**GlcCer 18:2;O2/20:0**

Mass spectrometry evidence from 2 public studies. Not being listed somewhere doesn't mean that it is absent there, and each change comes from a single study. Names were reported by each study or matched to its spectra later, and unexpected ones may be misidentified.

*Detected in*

  HAP1 cells (Homo sapiens): 1 study
  HEK293 cells (Homo sapiens): 1 study

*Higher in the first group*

  human HEK293 cells; GBA1 knockout vs wild type: 3.1x (n=15)

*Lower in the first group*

  human HEK293 cells; GBA1 E326K variant vs wild type: 1.9x (n=30)